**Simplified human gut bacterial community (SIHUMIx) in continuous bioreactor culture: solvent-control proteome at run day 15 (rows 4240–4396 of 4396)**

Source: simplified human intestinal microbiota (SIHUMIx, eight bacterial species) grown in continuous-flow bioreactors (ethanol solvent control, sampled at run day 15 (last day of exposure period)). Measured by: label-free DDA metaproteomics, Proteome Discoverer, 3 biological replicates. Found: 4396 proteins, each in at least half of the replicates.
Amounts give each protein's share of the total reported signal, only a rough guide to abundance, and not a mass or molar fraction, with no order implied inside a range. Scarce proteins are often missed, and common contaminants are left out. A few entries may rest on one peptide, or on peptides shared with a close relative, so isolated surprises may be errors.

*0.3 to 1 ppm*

| gene or accession | accession | protein | organism |
| --- | --- | --- | --- |
| A0A6P1YYB6 | A0A6P1YYB6 | Alanine-tRNA synthetase second additional domain-containing protein OS |  |
| A0A6P1YYK7 | A0A6P1YYK7 | 1-deoxy-D-xylulose 5-phosphate reductoisomerase OS |  |
| A0A6P1Z0I2 | A0A6P1Z0I2 | Guanylate kinase OS |  |
| A0A6P1Z0L3 | A0A6P1Z0L3 | Dipeptide ABC transporter ATP-binding protein OS |  |
| A0A6P1Z0Z8 | A0A6P1Z0Z8 | Phenylalanine--tRNA ligase beta subunit OS |  |
| A0A6P1Z2I5 | A0A6P1Z2I5 | Aspartate--ammonia ligase OS |  |
| A0A6P1Z3B2 | A0A6P1Z3B2 | Transporter substrate-binding domain-containing protein OS |  |
| A0A6P1Z4S3 | A0A6P1Z4S3 | Mannonate dehydratase OS |  |
| A0A6P1Z4U8 | A0A6P1Z4U8 | Stage 0 sporulation protein A homolog OS |  |
| A0A6P1Z4X7 | A0A6P1Z4X7 | Alpha-N-arabinofuranosidase OS |  |
| A0A6P1Z524 | A0A6P1Z524 | Amino acid-binding protein OS |  |
| A0A6P1Z530 | A0A6P1Z530 | TIM barrel protein OS |  |
| A0A6P1Z574 | A0A6P1Z574 | CehA/McbA family metallohydrolase OS |  |
| A0A6P1Z6R6 | A0A6P1Z6R6 | Uncharacterized protein OS |  |
| A0A6P1Z6U5 | A0A6P1Z6U5 | Sugar ABC transporter substrate-binding protein OS |  |
| A0A6P1Z9A4 | A0A6P1Z9A4 | Histidinol-phosphatase OS |  |
| A0A6P1ZBX6 | A0A6P1ZBX6 | Stage 0 sporulation protein A homolog OS |  |
| ANACAC_00890 | B0MBV0 | Ketose-bisphosphate aldolase OS | Anaerostipes caccae |
| ANACAC_00990 | B0MBG9 | Cytidylate kinase-like family protein | Anaerostipes caccae |
| ANACAC_01070 | B0MBQ0 | Hsp90 protein OS | Anaerostipes caccae |
| ANACAC_02791 | B0MGS2 | Fucose_iso_C domain-containing protein OS | Anaerostipes caccae |
| ANACAC_03820 | B0MJK8 | Aldose 1-epimerase OS | Anaerostipes caccae |
| argS | P11875 | Arginine--tRNA ligase | Escherichia coli |
| BT_0142 | Q8ABG8 | Alpha-fucosidase-like protein OS | Bacteroides thetaiotaomicron |
| BT_0457 | Q8AAK7 | Sialic acid-specific 9-O-acetylesterase OS | Bacteroides thetaiotaomicron |
| BT_1035 | Q8A8Y2 | Coagulation factor 5/8 type, C-terminal OS | Bacteroides thetaiotaomicron |
| BT_1276 | Q8A896 | Rhamnose mutarotase OS | Bacteroides thetaiotaomicron |
| BT_1545 | Q8A7H9 | Cyclic nucleotide-binding domain-containing protein OS | Bacteroides thetaiotaomicron |
| BT_1995 | Q8A690 | Uncharacterized protein | Bacteroides thetaiotaomicron |
| BT_2909 | Q8A3P5 | Putative L-arabinose isomerase OS | Bacteroides thetaiotaomicron |
| BT_2989 | Q8A3G5 | Exported lipoprotein | Bacteroides thetaiotaomicron |
| BT_3162 | Q8A2Z3 | Glycerophosphoryl diester phosphodiesterase OS | Bacteroides thetaiotaomicron |
| BT_3166 | Q8A2Y9 | DUF4294 domain-containing protein | Bacteroides thetaiotaomicron |
| BT_3179 | Q8A2X6 | Beta-galactosidase OS | Bacteroides thetaiotaomicron |
| BT_3993 | Q8A0M8 | RNA polymerase ECF-type sigma factor OS | Bacteroides thetaiotaomicron |
| BT_4342 | Q89ZN5 | RNA-directed DNA polymerase OS | Bacteroides thetaiotaomicron |
| BT_4408 | Q89ZG9 | DUF4419 domain-containing protein | Bacteroides thetaiotaomicron |
| BT_4497 | Q89Z80 | Nitrous oxide-stimulated promoter family protein | Bacteroides thetaiotaomicron |
| BT_4558 | Q89Z19 | ATP_bind_3 domain-containing protein OS | Bacteroides thetaiotaomicron |
| BT_4581 | Q89YZ9 | Alpha-glucosidase OS | Bacteroides thetaiotaomicron |
| BT_4707 | Q89YM4 | SusC homolog OS | Bacteroides thetaiotaomicron |
| CLORAM_02024 | B0N5W0 | DJ-1 family protein OS | Thomasclavelia ramosa |
| cobJ | C4IKJ8 | Precorrin-3B C(17)-methyltransferase OS | Clostridium butyricum |
| deoB | C4IKH8 | Phosphopentomutase OS | Clostridium butyricum |
| glyS | B0MGI0 | Glycine--tRNA ligase OS | Anaerostipes caccae |
| hisI | P06989 | Histidine biosynthesis bifunctional protein HisIE | Escherichia coli |
| hslO | C4IIZ1 | 33 kDa chaperonin OS | Clostridium butyricum |
| hslO | P0A6Y5 | 33 kDa chaperonin | Escherichia coli |
| mioC | P03817 | Protein MioC | Escherichia coli |
| mlaB | P64602 | Intermembrane phospholipid transport system binding protein MlaB | Escherichia coli |
| nagE | P09323 | PTS system N-acetylglucosamine-specific EIICBA component | Escherichia coli |
| pdxY | P77150 | Pyridoxal kinase PdxY | Escherichia coli |
| polA | P00582 | DNA polymerase I | Escherichia coli |
| rplA | Q8G4T3 | Large ribosomal subunit protein uL1 | Bifidobacterium longum |
| rplI | C4IMT3 | 50S ribosomal protein L9 OS | Clostridium butyricum |
| sdaB | P30744 | L-serine dehydratase 2 | Escherichia coli |
| trpC | B0N461 | Indole-3-glycerol phosphate synthase OS | Thomasclavelia ramosa |

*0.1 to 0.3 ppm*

| id | accession | protein name | matched species |
| --- | --- | --- | --- |
| A0A6P1YTC6 | A0A6P1YTC6 | Lrp/AsnC family transcriptional regulator OS |  |
| A0A6P1YTX6 | A0A6P1YTX6 | Ion-translocating oxidoreductase complex subunit E OS |  |
| A0A6P1YU56 | A0A6P1YU56 | ATP-binding cassette domain-containing protein OS |  |
| A0A6P1YUV8 | A0A6P1YUV8 | Uncharacterized protein OS |  |
| A0A6P1YWZ3 | A0A6P1YWZ3 | Dihydroorotate dehydrogenase OS |  |
| A0A6P1YXA3 | A0A6P1YXA3 | DUF2190 family protein OS |  |
| A0A6P1YXH0 | A0A6P1YXH0 | DNA topoisomerase (ATP-hydrolyzing) OS |  |
| A0A6P1YYP3 | A0A6P1YYP3 | Cation-translocating P-type ATPase OS |  |
| A0A6P1Z0U4 | A0A6P1Z0U4 | Site-specific DNA-methyltransferase (adenine-specific) OS |  |
| A0A6P1Z1L2 | A0A6P1Z1L2 | Uncharacterized protein OS |  |
| A0A6P1Z1U6 | A0A6P1Z1U6 | Helix-turn-helix transcriptional regulator OS |  |
| A0A6P1Z203 | A0A6P1Z203 | Uncharacterized protein OS |  |
| A0A6P1Z2K2 | A0A6P1Z2K2 | TRAP transporter large permease OS |  |
| A0A6P1Z2T2 | A0A6P1Z2T2 | Glycoside hydrolase family 125 protein OS |  |
| A0A6P1Z3D9 | A0A6P1Z3D9 | 4-hydroxy-3-methylbut-2-en-1-yl diphosphate synthase (flavodoxin) OS |  |
| A0A6P1Z4W5 | A0A6P1Z4W5 | Alpha-xylosidase OS |  |
| A0A6P1Z5Q8 | A0A6P1Z5Q8 | DUF1836 domain-containing protein OS |  |
| A0A6P1Z6X0 | A0A6P1Z6X0 | Phospho-2-dehydro-3-deoxyheptonate aldolase OS |  |
| A0A6P1Z8E5 | A0A6P1Z8E5 | Ribosomal protein L11 methyltransferase OS |  |
| A0A6P1Z970 | A0A6P1Z970 | M48 family metallopeptidase OS |  |
| A0A6P1ZC04 | A0A6P1ZC04 | Uncharacterized protein OS |  |
| ANACAC_00082 | B0M955 | SEC-C domain-containing protein | Anaerostipes caccae |
| ANACAC_00152 | B0M9I4 | Hydrogenase, Fe-only OS | Anaerostipes caccae |
| ANACAC_00671 | B0MAU5 | L-aspartate oxidase OS | Anaerostipes caccae |
| ANACAC_01157 | B0MC66 | M18 family aminopeptidase OS | Anaerostipes caccae |
| ANACAC_01902 | B0MEA7 | Aminotransferase | Anaerostipes caccae |
| ANACAC_03444 | B0MIJ0 | Lipid kinase, YegS/Rv2252/BmrU family OS | Anaerostipes caccae |
| ANACAC_03708 | B0MJ96 | Magnesium and cobalt efflux protein CorC | Anaerostipes caccae |
| ANACAC_03782 | B0MJH0 | Putative selenium metabolism protein SsnA OS | Anaerostipes caccae |
| BT_0204 | Q8ABA6 | Protein tyrosine/serine phosphatase OS | Bacteroides thetaiotaomicron |
| BT_0438 | Q8AAM6 | Alpha-N-acetylglucosaminidase OS | Bacteroides thetaiotaomicron |
| BT_1216 | Q8A8F1 | Putative two-component system sensor protein, without kinase domain OS | Bacteroides thetaiotaomicron |
| BT_1469 | Q8A7Q5 | Two-component system response regulator OS | Bacteroides thetaiotaomicron |
| BT_1905 | Q8A6H9 | VOC domain-containing protein OS | Bacteroides thetaiotaomicron |
| BT_2226 | Q8A5L3 | Transcriptional regulator OS | Bacteroides thetaiotaomicron |
| BT_2463 | Q8A4Y4 | RNA polymerase ECF-type sigma factor OS | Bacteroides thetaiotaomicron |
| BT_2578 | Q8A4M1 | Beta-lactamase-like protein OS | Bacteroides thetaiotaomicron |
| BT_2628 | Q8A4H1 | Two-component system sensor histidine kinase/response regulator, hybrid (One-component system) OS | Bacteroides thetaiotaomicron |
| BT_3097 | Q8A358 | Two-component system sensor histidine kinase/response regulator, hybrid (One-component system) OS | Bacteroides thetaiotaomicron |
| BT_3372 | Q8A2D3 | Glycoside transferase family 2 OS | Bacteroides thetaiotaomicron |
| BT_4355 | Q89ZM2 | RNA polymerase ECF-type sigma factor OS | Bacteroides thetaiotaomicron |
| BT_4483 | Q89Z94 | DUF4130 domain-containing protein OS | Bacteroides thetaiotaomicron |
| BT_4637 | Q89YU4 | Putative inorganic phosphate transporter OS | Bacteroides thetaiotaomicron |
| BT_4744 | Q89YI8 | Putative multiple inositol polyphosphate histidine phosphatase 1 OS | Bacteroides thetaiotaomicron |
| cbpM | P63264 | Chaperone modulatory protein CbpM | Escherichia coli |
| CLORAM_00912 | B0N394 | Antioxidant, AhpC/TSA family OS | Thomasclavelia ramosa |
| CLORAM_01242 | B0N473 | ABC transporter, ATP-binding protein OS | Thomasclavelia ramosa |
| CLORAM_02551 | B0N7G8 | ABC transporter ATP-binding protein OS | Thomasclavelia ramosa |
| clpB | B0MBB1 | Chaperone protein ClpB OS | Anaerostipes caccae |
| CLP_1201 | C4IKM2 | Nicotinate phosphoribosyltransferase OS | Clostridium butyricum |
| CLP_4397 | C4IN21 | PfkB domain protein OS | Clostridium butyricum |
| CLP_4453 | C4IMB6 | Pts system N-acetylglucosamine-specific eiicba component OS | Clostridium butyricum |
| fdnI | P0AEK7 | Formate dehydrogenase, nitrate-inducible, cytochrome b556(Fdn) subunit | Escherichia coli |
| ftsY | P10121 | Signal recognition particle receptor FtsY | Escherichia coli |
| galM | P0A9C3 | Aldose 1-epimerase | Escherichia coli |
| gmhA | Q8AAI9 | Phosphoheptose isomerase OS | Bacteroides thetaiotaomicron |
| gss | P0AES0 | Bifunctional glutathionylspermidine synthetase/amidase | Escherichia coli |
| guaA | B0N5P9 | GMP synthase [glutamine-hydrolyzing] OS | Thomasclavelia ramosa |
| mgtA | B0MCM0 | Magnesium-transporting ATPase, P-type 1 OS | Anaerostipes caccae |
| narJ | P0AF26 | Nitrate reductase molybdenum cofactor assembly chaperone NarJ | Escherichia coli |
| nuoN | P0AFF0 | NADH-quinone oxidoreductase subunit N | Escherichia coli |
| ompF | P02931 | Outer membrane porin F | Escherichia coli |
| ptsI | F9UN60 | Phosphoenolpyruvate-protein phosphotransferase OS | Lactiplantibacillus plantarum |
| pyrB | C4IHW9 | Aspartate carbamoyltransferase OS | Clostridium butyricum |
| rlmN | C4IJH4 | Probable dual-specificity RNA methyltransferase RlmN OS | Clostridium butyricum |
| rplR | C4IF39 | 50S ribosomal protein L18 OS | Clostridium butyricum |
| rpoC | B0N976 | DNA-directed RNA polymerase subunit beta' OS | Thomasclavelia ramosa |
| secY | C4IF35 | Protein translocase subunit SecY OS | Clostridium butyricum |
| tas | P0A9T4 | Protein tas | Escherichia coli |
| treC | C4ICJ4 | Alpha,alpha-phosphotrehalase OS | Clostridium butyricum |
| uvrD | P03018 | DNA helicase II | Escherichia coli |
| yjiA | P24203 | Zinc chaperone YjiA | Escherichia coli |
| yjjI | P37342 | Uncharacterized protein YjjI | Escherichia coli |

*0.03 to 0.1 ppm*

| gene or accession | accession | protein | organism |
| --- | --- | --- | --- |
| A0A6P1YUL1 | A0A6P1YUL1 | Ribonuclease 3 OS |  |
| A0A6P1YWP7 | A0A6P1YWP7 | sn-glycerol-1-phosphate dehydrogenase OS |  |
| A0A6P1YZD2 | A0A6P1YZD2 | ATP phosphoribosyltransferase OS |  |
| A0A6P1Z226 | A0A6P1Z226 | Membrane dipeptidase OS |  |
| A0A6P1Z5R7 | A0A6P1Z5R7 | Ribosomal RNA small subunit methyltransferase H OS |  |
| A0A6P1Z5T9 | A0A6P1Z5T9 | MurR/RpiR family transcriptional regulator OS |  |
| A0A6P1Z755 | A0A6P1Z755 | Protein translocase subunit SecY OS |  |
| A0A6P1Z8B7 | A0A6P1Z8B7 | Elongation factor 4 OS |  |
| ANACAC_00364 | B0M9Z1 | DAK2 domain fusion protein YloV OS | Anaerostipes caccae |
| ANACAC_01363 | B0MCS1 | Bacterial transferase hexapeptide repeat protein OS | Anaerostipes caccae |
| BT_1404 | Q8A7X0 | Putative transcriptional regulator OS | Bacteroides thetaiotaomicron |
| BT_2108 | Q8A5X8 | SusD homolog OS | Bacteroides thetaiotaomicron |
| BT_3938 | Q8A0T3 | ATP-dependent DNA helicase recQ OS | Bacteroides thetaiotaomicron |
| BT_4179 | Q8A042 | Polysaccharide deacetylase OS | Bacteroides thetaiotaomicron |
| BT_4301 | Q89ZS5 | UPF0056 inner membrane protein OS | Bacteroides thetaiotaomicron |
| CLP_1547 | C4ILB5 | Methyl-accepting chemotaxis sensory transducer OS | Clostridium butyricum |
| deoA | P07650 | Thymidine phosphorylase | Escherichia coli |
| fabV | B0MCC2 | Trans-2-enoyl-CoA reductase | Anaerostipes caccae |
| infB | B0N777 | Translation initiation factor IF-2 OS | Thomasclavelia ramosa |
| pncB | P18133 | Nicotinate phosphoribosyltransferase | Escherichia coli |
| psd | B0MGA7 | Phosphatidylserine decarboxylase OS | Anaerostipes caccae |
| rapA | P60240 | RNA polymerase-associated protein RapA | Escherichia coli |
| rnhA | B0MJK6 | Ribonuclease HI OS | Anaerostipes caccae |
| rpiB | B0N1Q4 | Ribose-5-phosphate isomerase B OS | Thomasclavelia ramosa |
| ychN | P0AB52 | Protein YchN | Escherichia coli |
| yejL | P0AD24 | UPF0352 protein YejL | Escherichia coli |

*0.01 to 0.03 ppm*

| gene | accession | protein name |
| --- | --- | --- |
| BT_0986 | Q8A931 | Glycoside hydrolase family 2, sugar binding protein OS |